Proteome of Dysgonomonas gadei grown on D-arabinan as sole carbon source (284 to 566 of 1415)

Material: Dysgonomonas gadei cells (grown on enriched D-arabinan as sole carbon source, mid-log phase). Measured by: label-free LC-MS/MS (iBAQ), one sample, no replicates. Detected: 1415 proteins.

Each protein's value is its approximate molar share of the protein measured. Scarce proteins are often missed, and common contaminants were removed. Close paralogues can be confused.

symbol	protein	amount (%)
HMPREF9455_01940	Uncharacterized protein	0.05
asnS	Asparagine--tRNA ligase	0.05
HMPREF9455_02144	DUF349 domain-containing protein	0.05
HMPREF9455_01199	PS_pyruv_trans domain-containing protein	0.05
guaB	Inosine-5-monophosphate dehydrogenase	0.05
HMPREF9455_02617	Catalase	0.05
gyrA	DNA gyrase subunit A	0.05
HMPREF9455_01812	Fe-ADH domain-containing protein	0.05
HMPREF9455_01168	Acyl-[acyl-carrier-protein]--UDP-N-acetylglucosamine O-acyltransferase	0.05
HMPREF9455_02075	Chorismate mutase domain-containing protein	0.049
purC	Phosphoribosylaminoimidazole-succinocarboxamide synthase	0.049
tyrS	Tyrosine--tRNA ligase	0.049
pheT	Phenylalanine--tRNA ligase beta subunit	0.049
HMPREF9455_01285	Outer membrane protein	0.049
HMPREF9455_02034	Alanine dehydrogenase	0.048
HMPREF9455_02097	2-dehydro-3-deoxyphosphooctonate aldolase	0.048
HMPREF9455_01306	OMP_b-brl domain-containing protein	0.048
HMPREF9455_01277	ParB domain-containing protein	0.048
gyrB	DNA gyrase subunit B	0.048
secE	Protein translocase subunit SecE	0.048
HMPREF9455_03815	RagB/SusD domain-containing protein	0.047
HMPREF9455_01438	Formate acetyltransferase 1	0.047
HMPREF9455_01420	RagB/SusD domain-containing protein	0.047
HMPREF9455_00134	TPP_enzyme_C domain-containing protein	0.047
ahcY	Adenosylhomocysteinase	0.047
HMPREF9455_02196	Peptidase M24 domain-containing protein	0.046
HMPREF9455_00502	RagB/SusD domain-containing protein	0.046
HMPREF9455_01752	Usp domain-containing protein	0.046
nuoD	NADH-quinone oxidoreductase subunit D	0.045
HMPREF9455_01346	Glycine dehydrogenase (aminomethyl-transferring)	0.045
HMPREF9455_01118	Uroporphyrinogen-III synthase	0.045
purA	Adenylosuccinate synthetase	0.045
rny	Ribonuclease Y	0.044
HMPREF9455_03902	Aldose 1-epimerase	0.044
HMPREF9455_00501	TonB-dependent receptor plug domain-containing protein	0.044
HMPREF9455_02920	Thioredoxin domain-containing protein	0.043
HMPREF9455_04109	MotA_ExbB domain-containing protein	0.043
HMPREF9455_02135	Transporter	0.042
HMPREF9455_02171	Ecotin	0.041
lysS	Lysine--tRNA ligase	0.041
lon	Lon protease	0.041
HMPREF9455_03150	UDP-glucose 4-epimerase	0.041
HMPREF9455_02642	Uncharacterized protein	0.041
HMPREF9455_01300	TonB-dependent receptor-like beta-barrel domain-containing protein	0.041
HMPREF9455_01589	DUF1735 domain-containing protein	0.041
HMPREF9455_02749	Pept_C1 domain-containing protein	0.041
queA	S-adenosylmethionine:tRNA ribosyltransferase-isomerase	0.041
HMPREF9455_01900	TonB-dependent receptor plug domain-containing protein	0.04
HMPREF9455_02389	Aminotransferase	0.04
HMPREF9455_03080	Thioredoxin domain-containing protein	0.04
HMPREF9455_02600	FAD-binding FR-type domain-containing protein	0.04
HMPREF9455_02607	dipeptidase E	0.04
HMPREF9455_02159	Saccharopine dehydrogenase	0.04
atpG	ATP synthase gamma chain	0.039
leuB	3-isopropylmalate dehydrogenase	0.039
HMPREF9455_02917	Peptidyl-prolyl cis-trans isomerase	0.039
HMPREF9455_02200	PPK2 domain-containing protein	0.038
HMPREF9455_01585	TonB-dependent receptor plug domain-containing protein	0.038
HMPREF9455_02245	DUF58 domain-containing protein	0.038
HMPREF9455_02235	Usp domain-containing protein	0.038
glnS	Glutamine--tRNA ligase	0.038
HMPREF9455_01865	Peptidase_M48 domain-containing protein	0.038
cysS	Cysteine--tRNA ligase	0.037
HMPREF9455_02481	DUF4185 domain-containing protein	0.037
HMPREF9455_01931	Uncharacterized protein	0.037
HMPREF9455_02089	argininosuccinate synthase	0.037
ftsZ	Cell division protein FtsZ	0.037
greA	Transcription elongation factor GreA	0.036
HMPREF9455_02887	Aldo_ket_red domain-containing protein	0.036
HMPREF9455_01749	DUF4382 domain-containing protein	0.036
trpS	Tryptophan--tRNA ligase	0.036
HMPREF9455_02551	Glucosamine-6-phosphate deaminase-like protein	0.035
metK	S-adenosylmethionine synthase	0.035
HMPREF9455_00708	Fructose-bisphosphate aldolase class 1	0.035
HMPREF9455_03906	Type IX secretion system protein PorV domain-containing protein	0.035
HMPREF9455_01209	Soluble ligand binding domain-containing protein	0.035
gcvT	Aminomethyltransferase	0.035
HMPREF9455_00469	FAS1 domain-containing protein	0.035
HMPREF9455_00394	DUF1080 domain-containing protein	0.034
HMPREF9455_01188	Protein-export membrane protein SecG	0.034
alaS	Alanine--tRNA ligase	0.034
HMPREF9455_00942	DUF4082 domain-containing protein	0.034
HMPREF9455_04126	Isocitrate dehydrogenase	0.034
ileS	Isoleucine--tRNA ligase	0.034
dut	Deoxyuridine 5-triphosphate nucleotidohydrolase	0.033
HMPREF9455_00011	DUF4827 domain-containing protein	0.033
ftsA	Cell division protein FtsA	0.033
guaA	GMP synthase [glutamine-hydrolyzing]	0.032
rsfS	Ribosomal silencing factor RsfS	0.032
atpH	ATP synthase subunit delta	0.032
HMPREF9455_03761	Flavodoxin	0.032
HMPREF9455_01297	Adenylosuccinate lyase	0.032
HMPREF9455_01122	PBP_domain domain-containing protein	0.032
nagB	Glucosamine-6-phosphate deaminase	0.032
HMPREF9455_03672	RF_PROK_I domain-containing protein	0.032
HMPREF9455_01101	MlaD domain-containing protein	0.031
HMPREF9455_04108	Biopolymer transporter ExbD	0.031
xylA	Xylose isomerase	0.03
leuA	2-isopropylmalate synthase	0.03
yidC	Membrane protein insertase YidC	0.03
HMPREF9455_01251	Glyco_transf_5 domain-containing protein	0.03
HMPREF9455_01271	YhcH/YjgK/YiaL family protein	0.029
HMPREF9455_01237	ATP-dependent DNA helicase RecQ	0.029
rnr	Ribonuclease R	0.029
HMPREF9455_01930	SSD domain-containing protein	0.029
HMPREF9455_01009	POR domain-containing protein	0.029
HMPREF9455_02916	Aldo_ket_red domain-containing protein	0.029
HMPREF9455_01252	DUF4270 domain-containing protein	0.029
HMPREF9455_01993	Lipoprotein SmpA/OmlA domain-containing protein	0.029
HMPREF9455_01301	Outer membrane lipoprotein BamD-like domain-containing protein	0.029
HMPREF9455_03161	N-acetyltransferase domain-containing protein	0.029
HMPREF9455_01823	ABC transporter domain-containing protein	0.028
HMPREF9455_02192	DUF4301 domain-containing protein	0.028
HMPREF9455_00012	Phosphoglucosamine mutase	0.028
HMPREF9455_03389	Uncharacterized protein	0.028
HMPREF9455_02882	Vitellogenin II	0.028
HMPREF9455_02114	Peptidase M13 N-terminal domain-containing protein	0.028
HMPREF9455_03175	Deoxyribose-phosphate aldolase	0.028
HMPREF9455_01103	D-lactate dehydrogenase	0.028
purH	Bifunctional purine biosynthesis protein PurH	0.028
pheS	Phenylalanine--tRNA ligase alpha subunit	0.028
HMPREF9455_00865	Polyprenyl synthetase	0.028
HMPREF9455_02166	Seryl-tRNA synthetase	0.027
pepT	Peptidase T	0.027
hisG	ATP phosphoribosyltransferase	0.027
folE	GTP cyclohydrolase 1	0.027
ribH	6,7-dimethyl-8-ribityllumazine synthase	0.027
HMPREF9455_02970	Uncharacterized protein	0.027
HMPREF9455_04088	Outer membrane protein beta-barrel domain-containing protein	0.026
ribBA	Riboflavin biosynthesis protein RibBA	0.026
HMPREF9455_02239	Protein BatD	0.026
HMPREF9455_02468	Glycosyl-hydrolase family 116 catalytic region domain-containing protein	0.026
dnaJ	Chaperone protein DnaJ	0.026
HMPREF9455_02900	Carbamoyl-phosphate synthase (glutamine-hydrolyzing)	0.026
hisI	Histidine biosynthesis bifunctional protein HisIE	0.025
HMPREF9455_02301	DJ-1_PfpI domain-containing protein	0.025
HMPREF9455_01820	FeS assembly protein SufD	0.025
HMPREF9455_00907	UDP-glucose 6-dehydrogenase	0.025
HMPREF9455_01072	NADH dehydrogenase subunit G	0.025
mgsA	Methylglyoxal synthase	0.025
HMPREF9455_02573	3-hydroxybutyryl-CoA dehydrogenase	0.025
HMPREF9455_03359	Alpha-1,2-mannosidase	0.025
HMPREF9455_02695	Thioredoxin reductase	0.025
aspS	Aspartate--tRNA ligase	0.025
acpP	Acyl carrier protein	0.024
gmd	GDP-mannose 4,6-dehydratase	0.024
HMPREF9455_01587	TonB-dependent receptor plug domain-containing protein	0.024
HMPREF9455_02519	1,4-beta-xylanase	0.024
HMPREF9455_01938	HTH lysR-type domain-containing protein	0.024
HMPREF9455_02242	VWFA domain-containing protein	0.024
HMPREF9455_03748	Gluconate 5-dehydrogenase	0.024
HMPREF9455_02759	Aldo_ket_red domain-containing protein	0.024
HMPREF9455_03034	Nitroreductase domain-containing protein	0.024
HMPREF9455_01341	PRK domain-containing protein	0.024
HMPREF9455_03395	O-succinylhomoserine sulfhydrylase	0.024
lpxD	UDP-3-O-acylglucosamine N-acyltransferase	0.023
HMPREF9455_02963	Lactaldehyde dehydrogenase	0.023
HMPREF9455_02073	Energy-dependent translational throttle protein EttA	0.023
HMPREF9455_01007	3-methyl-2-oxobutanoate dehydrogenase subunit VorB	0.023
HMPREF9455_03531	Alpha-glucosidase	0.023
HMPREF9455_02471	DUF2961 domain-containing protein	0.023
HMPREF9455_01518	Peptidylprolyl isomerase	0.023
HMPREF9455_03218	DUF4254 domain-containing protein	0.023
HMPREF9455_00315	Chromosome segregation protein SMC	0.022
purL	Phosphoribosylformylglycinamidine synthase	0.022
HMPREF9455_02763	Peptidyl-prolyl cis-trans isomerase	0.022
pgl	6-phosphogluconolactonase	0.022
clpB	Chaperone protein ClpB	0.022
HMPREF9455_00552	Receptor L-domain domain-containing protein	0.022
HMPREF9455_04144	Beta-galactosidase	0.022
nuoI	NADH-quinone oxidoreductase subunit I	0.022
HMPREF9455_02967	DUF306 domain-containing protein	0.022
HMPREF9455_02074	AMP-binding domain-containing protein	0.022
HMPREF9455_03858	Glutaminase A	0.022
HMPREF9455_02942	Polyketide cyclase	0.022
tatA	Sec-independent protein translocase protein TatA	0.021
HMPREF9455_02525	GFO_IDH_MocA domain-containing protein	0.021
HMPREF9455_01818	YfiO domain-containing protein	0.021
HMPREF9455_03595	Lipoprotein	0.021
asnA	Aspartate--ammonia ligase	0.021
HMPREF9455_02793	Flavodoxin_2 domain-containing protein	0.021
HMPREF9455_02880	N-acetylornithine carbamoyltransferase	0.021
HMPREF9455_02641	Peptidase_S9 domain-containing protein	0.021
HMPREF9455_00206	Acetyl-coenzyme A synthetase	0.021
dapL	LL-diaminopimelate aminotransferase	0.021
HMPREF9455_03162	FCP1 homology domain-containing protein	0.021
HMPREF9455_02232	Dihydrofolate reductase	0.021
HMPREF9455_02939	Probable ATP-binding protein YbiT	0.021
HMPREF9455_03392	Outer membrane protein assembly complex, YaeT protein	0.021
HMPREF9455_01032	Aconitate hydratase	0.02
valS	Valine--tRNA ligase	0.02
HMPREF9455_03683	HMA domain-containing protein	0.02
HMPREF9455_00205	HTH cro/C1-type domain-containing protein	0.02
HMPREF9455_00685	AIRS_C domain-containing protein	0.02
HMPREF9455_00965	UVR domain-containing protein	0.02
ung	Uracil-DNA glycosylase	0.02
HMPREF9455_01308	Uncharacterized protein	0.02
HMPREF9455_02155	ATP synthase, Delta/Epsilon chain, beta-sandwich domain-containing protein	0.02
der	GTPase Der	0.02
miaB	tRNA-2-methylthio-N(6)-dimethylallyladenosine synthase	0.02
HMPREF9455_00932	Plasmid pRiA4b Orf3-like domain-containing protein	0.02
HMPREF9455_03627	DUF2723 domain-containing protein	0.019
HMPREF9455_01886	Peptidase_S9 domain-containing protein	0.019
cobB	NAD-dependent protein deacylase	0.019
HMPREF9455_02743	Thioredoxin domain-containing protein	0.019
ftsH	ATP-dependent zinc metalloprotease FtsH	0.019
HMPREF9455_02238	SH3b domain-containing protein	0.019
murE	UDP-N-acetylmuramoyl-L-alanyl-D-glutamate--2,6-diaminopimelate ligase	0.019
HMPREF9455_01128	AA_kinase domain-containing protein	0.019
HMPREF9455_03210	Corrinoid adenosyltransferase	0.019
HMPREF9455_01703	DUF87 domain-containing protein	0.019
HMPREF9455_00006	Peptidase_M28 domain-containing protein	0.019
fbp	Fructose-1,6-bisphosphatase class 1	0.019
HMPREF9455_03574	Rhomboid domain-containing protein	0.019
HMPREF9455_00743	Carbamoyl-phosphate synthase (glutamine-hydrolyzing)	0.019
kduI	4-deoxy-L-threo-5-hexosulose-uronate ketol-isomerase	0.019
ftsY	Signal recognition particle receptor FtsY	0.019
HMPREF9455_01112	NADP-dependent L-serine/L-allo-threonine dehydrogenase ydfG	0.018
HMPREF9455_01787	Lipoprotein	0.018
carA	Carbamoyl-phosphate synthase small chain	0.018
HMPREF9455_01440	Anaerobic ribonucleoside-triphosphate reductase	0.018
HMPREF9455_02527	Alpha-L-rhamnosidase six-hairpin glycosidase domain-containing protein	0.018
clpX	ATP-dependent Clp protease ATP-binding subunit ClpX	0.018
HMPREF9455_02065	RagB/SusD domain-containing protein	0.018
rimP	Ribosome maturation factor RimP	0.018
HMPREF9455_00019	Orotidine 5-phosphate decarboxylase	0.018
HMPREF9455_03787	Thioredoxin domain-containing protein	0.018
metG	Methionine--tRNA ligase	0.018
HMPREF9455_00064	RNA polymerase sigma-70 domain-containing protein	0.018
HMPREF9455_03255	J domain-containing protein	0.018
HMPREF9455_01975	Dipeptidyl-peptidase	0.017
ispG	4-hydroxy-3-methylbut-2-en-1-yl diphosphate synthase (flavodoxin)	0.017
HMPREF9455_00098	SHOCT domain-containing protein	0.017
HMPREF9455_02850	Flavodoxin-like domain-containing protein	0.017
HMPREF9455_00275	Nitroreductase domain-containing protein	0.017
HMPREF9455_01890	MaoC-like domain-containing protein	0.017
zwf	Glucose-6-phosphate 1-dehydrogenase	0.017
HMPREF9455_03268	Proposed homoserine kinase	0.017
HMPREF9455_01443	Dihydrodipicolinate reductase	0.017
HMPREF9455_03880	Pyridoxal phosphate biosynthetic protein PdxA	0.017
HMPREF9455_03391	Isoprenyl transferase	0.017
grpE	Protein GrpE	0.017
HMPREF9455_03772	Proline-specific endopeptidase	0.017
HMPREF9455_03801	Thioredoxin domain-containing protein	0.017
HMPREF9455_00975	DUF1015 domain-containing protein	0.016
HMPREF9455_01590	Dihydrodipicolinate synthase	0.016
HMPREF9455_03749	PfkB domain-containing protein	0.016
argS	Arginine--tRNA ligase	0.016
HMPREF9455_04123	S1 domain-containing protein	0.016
HMPREF9455_02244	DUF4381 domain-containing protein	0.016
HMPREF9455_03155	Signal peptide peptidase SppA, 67K type	0.016
HMPREF9455_01555	TonB-dependent receptor plug domain-containing protein	0.016
HMPREF9455_02064	TonB-dependent receptor plug domain-containing protein	0.016
HMPREF9455_00749	Nitroreductase domain-containing protein	0.016
hisS	Histidine--tRNA ligase	0.016
HMPREF9455_03942	Uncharacterized protein	0.015
HMPREF9455_04069	Nicotinate-nucleotide--dimethylbenzimidazole phosphoribosyltransferase	0.015
HMPREF9455_02854	Glyco_hydro_57 domain-containing protein	0.015
HMPREF9455_00902	OMP_b-brl_3 domain-containing protein	0.015
HMPREF9455_01039	DUF177 domain-containing protein	0.015
HMPREF9455_01276	AAA_31 domain-containing protein	0.015
HMPREF9455_02385	HlyD_D23 domain-containing protein	0.015
HMPREF9455_03381	DUF4292 domain-containing protein	0.015
HMPREF9455_02057	Thioredoxin domain-containing protein	0.015
HMPREF9455_01541	Exonuclease domain-containing protein	0.015
HMPREF9455_01037	DUF2807 domain-containing protein	0.015
HMPREF9455_03870	FeS assembly protein SufB	0.015
HMPREF9455_00169	3-keto-alpha-glucoside-1,2-lyase/3-keto-2-hydroxy-glucal hydratase domain-containing protein	0.015
HMPREF9455_03862	Iron-sulfur cluster carrier protein	0.015
HMPREF9455_01233	HTH crp-type domain-containing protein	0.015
nuoC	NADH-quinone oxidoreductase subunit C	0.014
HMPREF9455_02243	VWFA domain-containing protein	0.014
HMPREF9455_03280	Alpha-1,2-mannosidase	0.014
HMPREF9455_03336	NMO domain-containing protein	0.014
HMPREF9455_01425	alpha-L-rhamnosidase	0.014
purD	Phosphoribosylamine--glycine ligase	0.014
dapF	Diaminopimelate epimerase	0.014
HMPREF9455_03158	SGNH_hydro domain-containing protein	0.014
HMPREF9455_04084	Aspartokinase	0.014
HMPREF9455_03857	Beta-galactosidase	0.014
HMPREF9455_03269	Uncharacterized protein	0.014
ychF	Ribosome-binding ATPase YchF	0.014
HMPREF9455_02526	DUF1080 domain-containing protein	0.014